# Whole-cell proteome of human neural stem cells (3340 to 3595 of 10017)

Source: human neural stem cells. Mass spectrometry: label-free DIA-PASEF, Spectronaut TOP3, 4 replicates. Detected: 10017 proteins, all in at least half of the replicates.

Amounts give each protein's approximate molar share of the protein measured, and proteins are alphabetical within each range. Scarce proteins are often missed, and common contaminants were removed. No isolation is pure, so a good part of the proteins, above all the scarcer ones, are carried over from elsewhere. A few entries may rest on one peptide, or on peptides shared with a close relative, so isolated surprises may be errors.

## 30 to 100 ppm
Gene name	Name	Annotated in
ABCF3	ATP-binding cassette sub-family F member 3	
ABHD6	Monoacylglycerol lipase ABHD6	late endosome membrane and lysosome
ACYP1	Acylphosphatase-1	
ADO	2-aminoethanethiol dioxygenase	
AGAP3	Arf-GAP with GTPase, ANK repeat and PH domain-containing protein 3	cytoplasm
AGPAT1	1-acyl-sn-glycerol-3-phosphate acyltransferase alpha	endoplasmic reticulum
AGTRAP	Type-1 angiotensin II receptor-associated protein	endoplasmic reticulum and Golgi
AKAP1	A-kinase anchor protein 1, mitochondrial	mitochondrion
AKAP8L	A-kinase anchor protein 8-like	nucleus and pml body
ALCAM	CD166 antigen	cell membrane and cell projection
ALG6	Dolichyl pyrophosphate Man9GlcNAc2 alpha-1,3-glucosyltransferase	endoplasmic reticulum
ALG8	Dolichyl pyrophosphate Glc1Man9GlcNAc2 alpha-1,3-glucosyltransferase	endoplasmic reticulum
ANAPC1	Anaphase-promoting complex subunit 1	
ANO10	Anoctamin-10	cell membrane
ANO6	Anoctamin-6	cell membrane
AP4M1	AP-4 complex subunit mu-1	Golgi and early endosome
ARL6IP6	ADP-ribosylation factor-like protein 6-interacting protein 6	nucleus
ATP6V1E1	V-type proton ATPase subunit E 1	apical cell membrane and cytoplasmic vesicle
BAD	Bcl2-associated agonist of cell death	mitochondrion and cytoplasm
BCL7C	B-cell CLL/lymphoma 7 protein family member C	
BCS1L	Mitochondrial chaperone BCS1	mitochondrion
BPGM	Bisphosphoglycerate mutase	
BRAT1	Integrator complex assembly factor BRAT1	nucleus and cytoplasm
BUB1B	Mitotic checkpoint serine/threonine-protein kinase BUB1 beta	cytoplasm and nucleus
CAMLG	Guided entry of tail-anchored proteins factor CAMLG	endoplasmic reticulum
CAMSAP1	Calmodulin-regulated spectrin-associated protein 1	cytoplasm and cytoskeleton
CANT1	Soluble calcium-activated nucleotidase 1	endoplasmic reticulum and Golgi
CBX8	Chromobox protein homolog 8	nucleus
CCN1	CCN family member 1	secreted
CCNY	Cyclin-Y	cell membrane and nucleus
CDK5	Cyclin-dependent kinase 5	cytoplasm and nucleus
CEP290	Centrosomal protein of 290 kDa	cytoplasm and cytoskeleton
CEP78	Centrosomal protein of 78 kDa	cytoplasm and cytoskeleton
CERS6	Ceramide synthase 6	endoplasmic reticulum
CETN3	Centrin-3	cytoplasm and cytoskeleton
CLPTM1L	Lipid scramblase CLPTM1L	endoplasmic reticulum
CLU	Clusterin	secreted and cytoplasm
CMAS	N-acylneuraminate cytidylyltransferase	nucleus
CMTM3	CKLF-like MARVEL transmembrane domain-containing protein 3	membrane
COG2	Conserved oligomeric Golgi complex subunit 2	Golgi
COMMD3	COMM domain-containing protein 3	cytoplasm and nucleus
COMMD4	COMM domain-containing protein 4	cytoplasm and nucleus
COX5B	Cytochrome c oxidase subunit 5B, mitochondrial	mitochondrion
CPNE2	Copine-2	cytoplasm and nucleus
CRNKL1	Crooked neck-like protein 1	nucleus
CTCF	Transcriptional repressor CTCF	nucleus and nucleoplasm
CWC22	Pre-mRNA-splicing factor CWC22 homolog	nucleus
DCLK1	Serine/threonine-protein kinase DCLK1	
DDHD2	Triacylglycerol hydrolase DDHD2	cytoplasm and cytosol
DIS3L2	DIS3-like exonuclease 2	cytoplasm and p-body
DNAJC17	DnaJ homolog subfamily C member 17	cytoplasm and nucleus
DNPEP	Aspartyl aminopeptidase	cytoplasm
DOCK7	Dedicator of cytokinesis protein 7	cell projection and axon
DUSP12	Dual specificity protein phosphatase 12	nucleus and cytoplasm
ECT2	Protein ECT2	nucleus and cytoplasm
EHD4	EH domain-containing protein 4	early endosome membrane and recycling endosome membrane
EIPR1	EARP and GARP complex-interacting protein 1	Golgi
EMB	Embigin	cell membrane and synapse
ENO3	Beta-enolase	cytoplasm
ERC1	ELKS/Rab6-interacting/CAST family member 1	cytoplasm and cytoskeleton
ERGIC3	Endoplasmic reticulum-Golgi intermediate compartment protein 3	endoplasmic reticulum and Golgi
EXOC6B	Exocyst complex component 6B	
EXTL2	Exostosin-like 2	endoplasmic reticulum and secreted
FAM234B	Protein FAM234B	membrane and Golgi
FAR1	Fatty acyl-CoA reductase 1	peroxisome
FGD4	FYVE, RhoGEF and PH domain-containing protein 4	cytoplasm and cytoskeleton
FLAD1	FAD synthase	mitochondrion and cytoplasm
FMR1	Fragile X messenger ribonucleoprotein 1	cytoplasm and cytoplasmic ribonucleoprotein granule
FNBP4	Formin-binding protein 4	
FOXK1	Forkhead box protein K1	nucleus and cytoplasm
FSD1	Fibronectin type III and SPRY domain-containing protein 1	cytoplasm and cytoskeleton
FSTL1	Follistatin-related protein 1	secreted
FYTTD1	UAP56-interacting factor	nucleus and nucleoplasm
GCLM	Glutamate--cysteine ligase regulatory subunit	
GGCX	Vitamin K-dependent gamma-carboxylase	endoplasmic reticulum
GLCCI1	Glucocorticoid-induced transcript 1 protein	
GLRX5	Glutaredoxin-related protein 5, mitochondrial	mitochondrion
GLS	Glutaminase kidney isoform, mitochondrial	mitochondrion and cytoplasm
GMEB1	Glucocorticoid modulatory element-binding protein 1	nucleus and cytoplasm
GNB1L	Guanine nucleotide-binding protein subunit beta-like protein 1	cytoplasm and nucleus
GNG7	Guanine nucleotide-binding protein G(I)/G(S)/G(O) subunit gamma-7	cell membrane
GOLM2	Protein GOLM2	membrane
GORAB	RAB6-interacting golgin	cytoplasm and Golgi
GPD1L	Glycerol-3-phosphate dehydrogenase 1-like protein	cytoplasm
GPN1	GPN-loop GTPase 1	cytoplasm and nucleus
GRB10	Growth factor receptor-bound protein 10	cytoplasm
GRIPAP1	GRIP1-associated protein 1	early endosome membrane and recycling endosome membrane
GTF2E1	General transcription factor IIE subunit 1	nucleus
GTPBP8	GTP-binding protein 8	
GUCY1B1	Guanylate cyclase soluble subunit beta-1	cytoplasm
HGH1	Protein HGH1 homolog	
HIC2	Hypermethylated in cancer 2 protein	nucleus
HINT2	Adenosine 5'-monophosphoramidase HINT2	mitochondrion
HIP1R	Huntingtin-interacting protein 1-related protein	cytoplasm and perinuclear region
HLA-A	HLA class I histocompatibility antigen, A alpha chain	cell membrane and endoplasmic reticulum
HLCS	Biotin--protein ligase	cytoplasm and mitochondrion
HOOK3	Protein Hook homolog 3	cytoplasm and cytoskeleton
HSPB1	Heat shock protein beta-1	cytoplasm and nucleus
HTRA2	Serine protease HTRA2, mitochondrial	mitochondrion and endoplasmic reticulum
IFT74	Intraflagellar transport protein 74 homolog	cell projection and cilium
IGBP1	Immunoglobulin-binding protein 1	cytoplasm
IGFBP2	Insulin-like growth factor-binding protein 2	secreted
INTS10	Integrator complex subunit 10	nucleus
INTS3	Integrator complex subunit 3	nucleus and cytoplasm
ITGA1	Integrin alpha-1	membrane
KATNA1	Katanin p60 ATPase-containing subunit A1	cytoplasm and midbody
KIAA0586	Protein TALPID3	cytoplasm and cytoskeleton
KIAA1217	Sickle tail protein homolog	cytoplasm and cytoskeleton
KIAA1671	Uncharacterized protein KIAA1671	
KIF3A	Kinesin-like protein KIF3A	cytoplasm and cytoskeleton
KLHL20	Kelch-like protein 20	cytoplasm and perinuclear region
LAPTM4A	Lysosomal-associated transmembrane protein 4A	endomembrane system
LENG1	Leukocyte receptor cluster member 1	
LGALS1	Galectin-1	secreted and extracellular space
LGALSL	Galectin-related protein	
LHX2	LIM/homeobox protein Lhx2	nucleus
LIMD2	LIM domain-containing protein 2	cytoplasm and nucleus
LRRFIP2	Leucine-rich repeat flightless-interacting protein 2	
LSR	Lipolysis-stimulated lipoprotein receptor	cell membrane and cell junction
LTN1	E3 ubiquitin-protein ligase listerin	cytoplasm and cytosol
MAD2L2	Mitotic spindle assembly checkpoint protein MAD2B	nucleus and cytoplasm
MALSU1	Mitochondrial assembly of ribosomal large subunit protein 1	mitochondrion
MARCHF5	E3 ubiquitin-protein ligase MARCHF5	mitochondrion and endoplasmic reticulum
MARK3	MAP/microtubule affinity-regulating kinase 3	cell membrane and cell projection
MED17	Mediator of RNA polymerase II transcription subunit 17	nucleus
MED27	Mediator of RNA polymerase II transcription subunit 27	nucleus
METTL13	eEF1A lysine and N-terminal methyltransferase	cytoplasm and nucleus
MFAP1	Microfibrillar-associated protein 1	nucleus
MINPP1	Multiple inositol polyphosphate phosphatase 1	endoplasmic reticulum and secreted
MKI67	Proliferation marker protein Ki-67	chromosome and nucleus
MPZL1	Myelin protein zero-like protein 1	membrane
MRI1	Methylthioribose-1-phosphate isomerase	nucleus and cytoplasm
MRPL18	Large ribosomal subunit protein uL18m	mitochondrion
MRPL27	Large ribosomal subunit protein bL27m	mitochondrion
MRPL48	Large ribosomal subunit protein mL48	mitochondrion
MRPS14	Small ribosomal subunit protein uS14m	mitochondrion
MRPS21	Small ribosomal subunit protein bS21m	mitochondrion
MRPS26	Small ribosomal subunit protein mS26	mitochondrion
MRPS28	Small ribosomal subunit protein bS1m	mitochondrion
MRPS30	Large ribosomal subunit protein mL65	mitochondrion
MRPS35	Small ribosomal subunit protein mS35	mitochondrion
MTHFS	5-formyltetrahydrofolate cyclo-ligase	cytoplasm
MTIF2	Translation initiation factor IF-2, mitochondrial	mitochondrion
N4BP3	NEDD4-binding protein 3	cytoplasmic vesicle and cell projection
NAA25	N-alpha-acetyltransferase 25, NatB auxiliary subunit	cytoplasm
NCK1	SH2/SH3 adapter protein NCK1	cytoplasm and endoplasmic reticulum
NDUFAF7	Protein arginine methyltransferase NDUFAF7, mitochondrial	mitochondrion
NIT1	Deaminated glutathione amidase	mitochondrion and cytoplasm
NLGN3	Neuroligin-3	cell membrane and synapse
NMD3	60S ribosomal export protein NMD3	cytoplasm and nucleus
NPAS2	Neuronal PAS domain-containing protein 2	nucleus
NSMCE4A	Non-structural maintenance of chromosomes element 4 homolog A	nucleus and chromosome
NSUN4	5-cytosine rRNA methyltransferase NSUN4	mitochondrion
NSUN5	28S rRNA (cytosine-C(5))-methyltransferase	nucleus and nucleolus
NT5C	5'(3')-deoxyribonucleotidase, cytosolic type	cytoplasm
NT5C3A	Cytosolic 5'-nucleotidase 3A	cytoplasm and endoplasmic reticulum
NUDT16L1	Tudor-interacting repair regulator protein	nucleus
NUDT3	Diphosphoinositol polyphosphate phosphohydrolase 1	cytoplasm and nucleus
NYAP1	Neuronal tyrosine-phosphorylated phosphoinositide-3-kinase adapter 1	
P3H3	Prolyl 3-hydroxylase 3	endoplasmic reticulum
PARG	Poly(ADP-ribose) glycohydrolase	nucleus and cytoplasm
PAXBP1	PAX3- and PAX7-binding protein 1	nucleus
PBX2	Pre-B-cell leukemia transcription factor 2	nucleus
PCBP3	Poly(rC)-binding protein 3	cytoplasm
PCYT1A	Choline-phosphate cytidylyltransferase A	cytoplasm and cytosol
PDXDC1	Pyridoxal-dependent decarboxylase domain-containing protein 1	
PELO	Protein pelota homolog	cytoplasm
PGAP1	GPI inositol-deacylase	endoplasmic reticulum
PIP4K2A	Phosphatidylinositol 5-phosphate 4-kinase type-2 alpha	cell membrane and nucleus
PIP4P1	Type 1 phosphatidylinositol 4,5-bisphosphate 4-phosphatase	late endosome membrane and lysosome
PKP2	Plakophilin-2	nucleus and cell junction
PLA2G4A	Cytosolic phospholipase A2	cytoplasm and Golgi
PLCH1	1-phosphatidylinositol 4,5-bisphosphate phosphodiesterase eta-1	cytoplasm and membrane
PLK4	Serine/threonine-protein kinase PLK4	cytoplasm and cytoskeleton
PLXNA1	Plexin-A1	cell membrane
PLXNB1	Plexin-B1	cell membrane and secreted
POGK	Pogo transposable element with KRAB domain	nucleus
POGLUT3	Protein O-glucosyltransferase 3	endoplasmic reticulum
POLE	DNA polymerase epsilon catalytic subunit A	nucleus
POP1	Ribonucleases P/MRP protein subunit POP1	nucleus and nucleolus
PPAN	Suppressor of SWI4 1 homolog	nucleus and nucleolus
PPFIBP1	Liprin-beta-1	cytoplasm and cell cortex
PPHLN1	Periphilin-1	nucleus and cytoplasm
PPP2R1B	Serine/threonine-protein phosphatase 2A 65 kDa regulatory subunit A beta isoform	
PPT2	Lysosomal thioesterase PPT2	lysosome
PRMT3	Protein arginine N-methyltransferase 3	cytoplasm and cytosol
PSMB7	Proteasome subunit beta type-7	cytoplasm and nucleus
PTGFRN	Prostaglandin F2 receptor negative regulator	endoplasmic reticulum and Golgi
RAD23A	UV excision repair protein RAD23 homolog A	nucleus
RANBP17	Ran-binding protein 17	cytoplasm and nucleus
RGMA	Repulsive guidance molecule A	cell membrane
RMDN3	Regulator of microtubule dynamics protein 3	mitochondrion and cytoplasm
RNF126	E3 ubiquitin-protein ligase RNF126	cytoplasm and nucleus
RNF2	E3 ubiquitin-protein ligase RING2	nucleus and cytoplasm
RNGTT	mRNA-capping enzyme	nucleus
RP2	Protein XRP2	cell membrane and cell projection
RPF2	Ribosome production factor 2 homolog	nucleus and nucleolus
RPL37	Large ribosomal subunit protein eL37	cytoplasm
RPS6KA3	Ribosomal protein S6 kinase alpha-3	nucleus and cytoplasm
RPTOR	Regulatory-associated protein of mTOR	lysosome and cytoplasm
RRP15	RRP15-like protein	
RRP9	U3 small nucleolar RNA-interacting protein 2	nucleus and nucleolus
RUSF1	RUS family member 1	membrane
SCAF1	Splicing factor, arginine/serine-rich 19	nucleus
SCAMP4	Secretory carrier-associated membrane protein 4	membrane
SCLY	Selenocysteine lyase	cytoplasm and cytosol
SEC61A2	Protein transport protein Sec61 subunit alpha isoform 2	endoplasmic reticulum
SELENOS	Selenoprotein S	endoplasmic reticulum and cytoplasm
SFRP2	Secreted frizzled-related protein 2	secreted
SHPK	Sedoheptulokinase	cytoplasm
SHROOM3	Protein Shroom3	cell junction and adherens junction
SIRT6	NAD-dependent protein deacylase sirtuin-6	nucleus and chromosome
SLC25A10	Mitochondrial dicarboxylate carrier	mitochondrion
SLC25A22	Mitochondrial glutamate carrier 1	mitochondrion
SLC4A7	Sodium bicarbonate cotransporter 3	basolateral cell membrane and apical cell membrane
SMAD2	Mothers against decapentaplegic homolog 2	cytoplasm and nucleus
SNF8	Vacuolar-sorting protein SNF8	cytoplasm and endosome membrane
SNTB2	Beta-2-syntrophin	membrane and cytoplasmic vesicle
SPAST	Spastin	membrane and endoplasmic reticulum
SPC24	Kinetochore protein Spc24	nucleus and chromosome
SPINDOC	Spindlin interactor and repressor of chromatin-binding protein	nucleus and chromosome
SPTLC2	Serine palmitoyltransferase 2	endoplasmic reticulum
STAMBP	STAM-binding protein	nucleus and membrane
STAT3	Signal transducer and activator of transcription 3	cytoplasm and nucleus
TACO1	Translational activator of cytochrome c oxidase 1	mitochondrion
TMEM38B	Trimeric intracellular cation channel type B	endoplasmic reticulum
TMEM70	Transmembrane protein 70, mitochondrial	mitochondrion
TONSL	Tonsoku-like protein	nucleus and chromosome
TRAPPC8	Trafficking protein particle complex subunit 8	Golgi
TRIOBP	TRIO and F-actin-binding protein	nucleus and cytoplasm
TRIP10	Cdc42-interacting protein 4	cytoplasm and cytoskeleton
TRIP11	Thyroid receptor-interacting protein 11	Golgi and cytoplasm
TUBB4A	Tubulin beta-4A chain	cytoplasm and cytoskeleton
TXLNA	Alpha-taxilin	
TXNDC17	Thioredoxin domain-containing protein 17	cytoplasm
TXNL4A	Thioredoxin-like protein 4A	nucleus
UFSP2	Ufm1-specific protease 2	endoplasmic reticulum and cytoplasm
UNC13B	Protein unc-13 homolog B	cytoplasm and membrane
VASP	Vasodilator-stimulated phosphoprotein	cytoplasm and cytoskeleton
VAV2	Guanine nucleotide exchange factor VAV2	
VPS33A	Vacuolar protein sorting-associated protein 33A	cytoplasmic vesicle and late endosome membrane
VPS52	Vacuolar protein sorting-associated protein 52 homolog	Golgi and endosome membrane
WASHC4	WASH complex subunit 4	early endosome
WASHC5	WASH complex subunit 5	cytoplasm and cytosol
WDR35	WD repeat-containing protein 35	cytoplasm and cytoskeleton
WDR54	WD repeat-containing protein 54	vesicle and cytoplasm
WNK1	Serine/threonine-protein kinase WNK1	cytoplasm and nucleus
WWP2	NEDD4-like E3 ubiquitin-protein ligase WWP2	nucleus
YAP1	Transcriptional coactivator YAP1	cytoplasm and nucleus
YIPF6	Protein YIPF6	Golgi
ZBTB9	Zinc finger and BTB domain-containing protein 9	nucleus
ZC3H18	Zinc finger CCCH domain-containing protein 18	nucleus
ZC3HAV1	Zinc finger CCCH-type antiviral protein 1	cytoplasm and nucleus
ZC3HAV1L	Zinc finger CCCH-type antiviral protein 1-like	
ZNF189	Zinc finger protein 189	nucleus
ZNF609	Zinc finger protein 609	nucleus